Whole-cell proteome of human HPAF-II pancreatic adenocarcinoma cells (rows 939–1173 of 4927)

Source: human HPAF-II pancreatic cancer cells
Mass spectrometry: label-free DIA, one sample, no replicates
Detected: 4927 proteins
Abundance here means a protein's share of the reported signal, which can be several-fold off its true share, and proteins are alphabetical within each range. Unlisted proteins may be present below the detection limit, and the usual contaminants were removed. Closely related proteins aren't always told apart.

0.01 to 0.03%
ATP-binding cassette sub-family D member 3 (ABCD3)
ATP-binding cassette sub-family E member 1 (ABCE1)
Putative protein-lysine deacylase ABHD14B (ABHD14B)
3-ketoacyl-CoA thiolase, peroxisomal (ACAA1)
Acetyl-CoA acetyltransferase, mitochondrial (ACAT1)
Acetyl-CoA acetyltransferase, cytosolic (ACAT2)
Acyl-coenzyme A thioesterase 9, mitochondrial (ACOT9)
Actin-like protein 6A (ACTL6A)
Alpha-centractin (ACTR1A)
Disintegrin and metalloproteinase domain-containing protein 9 (ADAM9)
Adipogenesis regulatory factor (ADIRF)
Adenylosuccinate synthetase isozyme 2 (ADSS2)
Delta-1-pyrroline-5-carboxylate synthase (ALDH18A1)
Aldehyde dehydrogenase 1A1 (ALDH1A1)
Alpha-aminoadipic semialdehyde dehydrogenase (ALDH7A1)
Annexin A10 (ANXA10)
AP-3 complex subunit beta-1 (AP3B1)
AP-3 complex subunit delta-1 (AP3D1)
Acylamino-acid-releasing enzyme (APEH)
PRA1 family protein 3 (ARL6IP5)
Actin-related protein 2/3 complex subunit 5 (ARPC5)
Actin-related protein 2/3 complex subunit 5-like protein (ARPC5L)
Argininosuccinate lyase (ASL)
ATP synthase F(0) complex subunit g, mitochondrial (ATP5MG)
ATP synthase peripheral stalk subunit d, mitochondrial (ATP5PD)
3'(2'),5'-bisphosphate nucleotidase 1 (BPNT1)
Mitotic checkpoint protein BUB3 (BUB3)
Caprin-1 (CAPRIN1)
F-actin-capping protein subunit alpha-2 (CAPZA2)
Calcium-regulated heat-stable protein 1 (CARHSP1)
Cysteine--tRNA ligase, cytoplasmic (CARS1)
Catalase (CAT)
Cell division cycle 5-like protein (CDC5L)
Cadherin-1 (CDH1)
Protein CDV3 homolog (CDV3)
Cingulin (CGN)
MICOS complex subunit MIC19 (CHCHD3)
Clathrin interactor 1 (CLINT1)
Clathrin light chain B (CLTB)
2',3'-cyclic-nucleotide 3'-phosphodiesterase (CNP)
Copine-3 (CPNE3)
Cleavage and polyadenylation specificity factor subunit 6 (CPSF6)
Cold shock domain-containing protein E1 (CSDE1)
Casein kinase II subunit beta (CSNK2B)
Lysosomal protective protein (CTSA)
Procathepsin L (CTSL)
Drebrin-like protein (DBNL)
Dynactin subunit 1 (DCTN1)
Probable ATP-dependent RNA helicase DDX23 (DDX23)
Probable ATP-dependent RNA helicase DDX27 (DDX27)
ATP-dependent RNA helicase DDX42 (DDX42)
Probable ATP-dependent RNA helicase DDX6 (DDX6)
DnaJ homolog subfamily B member 11 (DNAJB11)
DnaJ homolog subfamily C member 13 (DNAJC13)
DnaJ homolog subfamily C member 7 (DNAJC7)
Dynamin-1-like protein (DNM1L)
Deoxyuridine 5'-triphosphate nucleotidohydrolase, mitochondrial (DUT)
Cytoplasmic dynein 1 intermediate chain 2 (DYNC1I2)
Cytoplasmic dynein 1 light intermediate chain 1 (DYNC1LI1)
3-beta-hydroxysteroid-Delta(8),Delta(7)-isomerase (EBP)
Early endosome antigen 1 (EEA1)
Eukaryotic translation initiation factor 2A (EIF2A)
Translation initiation factor eIF2B subunit alpha (EIF2B1)
Eukaryotic translation initiation factor 3 subunit G (EIF3G)
Eukaryotic translation initiation factor 3 subunit J (EIF3J)
Eukaryotic translation initiation factor 5 (EIF5)
Erlin-2 (ERLIN2)
Endoplasmic reticulum metallopeptidase 1 (ERMP1)
Envoplakin (EVPL)
Tissue factor (F3)
Fatty acid-binding protein 5 (FABP5)
FAS-associated factor 2 (FAF2)
Protein FAM50A (FAM50A)
Fermitin family homolog 1 (FERMT1)
RNA-binding protein FUS (FUS)
Putative glutamine amidotransferase-like class 1 domain-containing protein 3B, mitochondrial (GATD3B)
Gem-associated protein 5 (GEMIN5)
Beta-galactosidase (GLB1)
Golgi apparatus protein 1 (GLG1)
Guanine nucleotide-binding protein G(s) subunit alpha isoforms XLas (GNAS)
Bifunctional UDP-N-acetylglucosamine 2-epimerase/N-acetylmannosamine kinase (GNE)
Guanine nucleotide-binding protein G(I)/G(S)/G(O) subunit gamma-5 (GNG5)
Glucosamine-6-phosphate deaminase 1 (GNPDA1)
Golgi reassembly-stacking protein 2 (GORASP2)
Retinoic acid-induced protein 3 (GPRC5A)
Glyoxylate reductase/hydroxypyruvate reductase (GRHPR)
GrpE protein homolog 1, mitochondrial (GRPEL1)
Glutathione S-transferase kappa 1 (GSTK1)
GTP-binding protein 4 (GTPBP4)
Histone H1.10 (H1-10)
Histone H2A type 2-B (H2AC21)
Very-long-chain (3R)-3-hydroxyacyl-CoA dehydratase 3 (HACD3)
Hydroxyacyl-coenzyme A dehydrogenase, mitochondrial (HADH)
HLA class I histocompatibility antigen, A alpha chain (HLA-A)
Hydroxymethylglutaryl-CoA lyase, mitochondrial (HMGCL)
Non-histone chromosomal protein HMG-14 (HMGN1)
Heme oxygenase 2 (HMOX2)
Heterogeneous nuclear ribonucleoprotein H2 (HNRNPH2)
Heterochromatin protein 1-binding protein 3 (HP1BP3)
Interferon-induced helicase C domain-containing protein 1 (IFIH1)
Importin-5 (IPO5)
Inosine triphosphate pyrophosphatase (ITPA)
Jupiter microtubule associated homolog 1 (JPT1)
Kallikrein-6 (KLK6)
Cytosol aminopeptidase (LAP3)
Mitochondrial proton/calcium exchanger protein (LETM1)
LIM and senescent cell antigen-like-containing domain protein 1 (LIMS1)
Lipopolysaccharide-responsive and beige-like anchor protein (LRBA)
Leucine-rich repeat flightless-interacting protein 1 (LRRFIP1)
Cation-dependent mannose-6-phosphate receptor (M6PR)
Amine oxidase [flavin-containing] A (MAOA)
MARCKS-related protein (MARCKSL1)
DNA replication licensing factor MCM4 (MCM4)
DNA replication licensing factor MCM7 (MCM7)
Helicase MOV-10 (MOV10)
Myotrophin (MTPN)
Exosome RNA helicase MTR4 (MTREX)
Myeloid-derived growth factor (MYDGF)
Unconventional myosin-XVIIIa (MYO18A)
Unconventional myosin-Ie (MYO1E)
N-alpha-acetyltransferase 10 (NAA10)
Cytochrome c oxidase subunit NDUFA4 (NDUFA4)
Na(+)/H(+) exchange regulatory cofactor NHE-RF1 (NHERF1)
Protein NipSnap homolog 1 (NIPSNAP1)
Glycylpeptide N-tetradecanoyltransferase 1 (NMT1)
Nuclear pore complex protein Nup155 (NUP155)
Nuclear pore complex protein Nup98-Nup96 (NUP98)
Oxysterol-binding protein-related protein 3 (OSBPL3)
Phosphoenolpyruvate carboxykinase [GTP], mitochondrial (PCK2)
Prenylcysteine oxidase 1 (PCYOX1)
Choline-phosphate cytidylyltransferase A (PCYT1A)
Protein RRP5 homolog (PDCD11)
Pyruvate dehydrogenase E1 component subunit beta, mitochondrial (PDHB)
Pyridoxal kinase (PDXK)
Phosphoribosylformylglycinamidine synthase (PFAS)
Prefoldin subunit 1 (PFDN1)
Prefoldin subunit 2 (PFDN2)
Prefoldin subunit 6 (PFDN6)
6-phosphogluconolactonase (PGLS)
Phosphoglucomutase-1 (PGM1)
Pinin (PNN)
GDP-fucose protein O-fucosyltransferase 1 (POFUT1)
Protein phosphatase 1G (PPM1G)
Peroxiredoxin-4 (PRDX4)
Protein arginine N-methyltransferase 1 (PRMT1)
Pre-mRNA-processing factor 6 (PRPF6)
Proteasome subunit beta type-2 (PSMB2)
Proteasome subunit beta type-6 (PSMB6)
Proteasome subunit beta type-8 (PSMB8)
26S proteasome non-ATPase regulatory subunit 10 (PSMD10)
26S proteasome non-ATPase regulatory subunit 5 (PSMD5)
26S proteasome non-ATPase regulatory subunit 8 (PSMD8)
Proteasome activator complex subunit 3 (PSME3)
Tyrosine-protein phosphatase non-receptor type 11 (PTPN11)
Ras-related protein Rab-1B (RAB1B)
Ras-related protein Rab-6A (RAB6A)
Ran GTPase-activating protein 1 (RANGAP1)
Ras-related protein Rap-1b (RAP1B)
Histone-binding protein RBBP4 (RBBP4)
RNA-binding protein 12 (RBM12)
RNA-binding protein 39 (RBM39)
RNA-binding protein 4 (RBM4)
Retinol dehydrogenase 11 (RDH11)
ATP-dependent DNA helicase Q1 (RECQL)
RNA-binding protein with serine-rich domain 1 (RNPS1)
Large ribosomal subunit protein eL38 (RPL38)
Small ribosomal subunit protein uS14 (RPS29)
Ribosomal protein S6 kinase alpha-3 (RPS6KA3)
RRP12-like protein (RRP12)
Protein S100-A14 (S100A14)
SUMO-activating enzyme subunit 1 (SAE1)
Sorting and assembly machinery component 50 homolog (SAMM50)
Lysosome membrane protein 2 (SCARB2)
Sec1 family domain-containing protein 1 (SCFD1)
Signal peptidase complex catalytic subunit SEC11A (SEC11A)
Protein transport protein Sec23A (SEC23A)
Protein transport protein Sec24C (SEC24C)
Protein transport protein Sec31A (SEC31A)
Protein transport protein Sec61 subunit beta (SEC61B)
Splicing factor 1 (SF1)
Splicing factor 3A subunit 3 (SF3A3)
14-3-3 protein sigma (SFN)
SH3 domain-binding glutamic acid-rich-like protein 3 (SH3BGRL3)
S-phase kinase-associated protein 1 (SKP1)
Tricarboxylate transport protein, mitochondrial (SLC25A1)
SWI/SNF complex subunit SMARCC2 (SMARCC2)
Structural maintenance of chromosomes protein 2 (SMC2)
Structural maintenance of chromosomes protein 4 (SMC4)
Spermine synthase (SMS)
WD40 repeat-containing protein SMU1 (SMU1)
U2 small nuclear ribonucleoprotein A' (SNRPA1)
U2 small nuclear ribonucleoprotein B'' (SNRPB2)
Sorting nexin-12 (SNX12)
Sorting nexin-2 (SNX2)
C-Jun-amino-terminal kinase-interacting protein 4 (SPAG9)
Signal recognition particle subunit SRP68 (SRP68)
Signal recognition particle receptor subunit alpha (SRPRA)
Double-stranded RNA-binding protein Staufen homolog 1 (STAU1)
Serine/threonine-protein kinase 26 (STK26)
Succinate--CoA ligase [ADP-forming] subunit beta, mitochondrial (SUCLA2)
Protein SGT1 homolog (SUGT1)
Inactive C-alpha-formylglycine-generating enzyme 2 (SUMF2)
Small ubiquitin-related modifier 2 (SUMO2)
SUN domain-containing protein 1 (SUN1)
TAR DNA-binding protein 43 (TARDBP)
Tubulin-specific chaperone A (TBCA)
Transducin beta-like protein 2 (TBL2)
Transcription elongation factor A protein 1 (TCEA1)
Testin (TES)
Nucleolysin TIAR (TIAL1)
Mitochondrial import inner membrane translocase subunit TIM44 (TIMM44)
TIP41-like protein (TIPRL)
Triokinase/FMN cyclase (TKFC)
Transmembrane protein 43 (TMEM43)
182 kDa tankyrase-1-binding protein (TNKS1BP1)
Torsin-1A-interacting protein 1 (TOR1AIP1)
Tumor protein D52 (TPD52)
Thyroid receptor-interacting protein 6 (TRIP6)
Elongation factor Ts, mitochondrial (TSFM)
Translin (TSN)
Thiosulfate sulfurtransferase (TST)
Twinfilin-2 (TWF2)
Thioredoxin domain-containing protein 12 (TXNDC12)
Splicing factor U2AF 35 kDa subunit (U2AF1)
E3 UFM1-protein ligase 1 (UFL1)
General vesicular transport factor p115 (USO1)
Ubiquitin carboxyl-terminal hydrolase 14 (USP14)
Vesicle-associated membrane protein 8 (VAMP8)
Synaptic vesicle membrane protein VAT-1 homolog (VAT1)
Prefoldin subunit 3 (VBP1)
Ribosome biogenesis protein WDR12 (WDR12)
Exportin-T (XPOT)
Zinc finger protein 185 (ZNF185)

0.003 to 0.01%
Nucleosome assembly protein 1-like 1 (NAP1L1)
Acyl carrier protein, mitochondrial (NDUFAB1)